TMED9 (Transmembrane p24 trafficking protein 9) in Chlorocebus sabaeus

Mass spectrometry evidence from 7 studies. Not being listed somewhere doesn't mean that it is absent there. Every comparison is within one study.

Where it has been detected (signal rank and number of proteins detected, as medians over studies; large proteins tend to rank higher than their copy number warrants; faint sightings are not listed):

- Vero E6 cells (Chlorocebus sabaeus with Severe acute respiratory syndrome coronavirus 2) | rank 410 of 2900 (6 studies, 240 to 1700)
- COS-7 cells | rank 1200 of 7900 (1 study)
- Vero E6 cells | rank 1200 of 5100 (2 studies, 510 to 1900)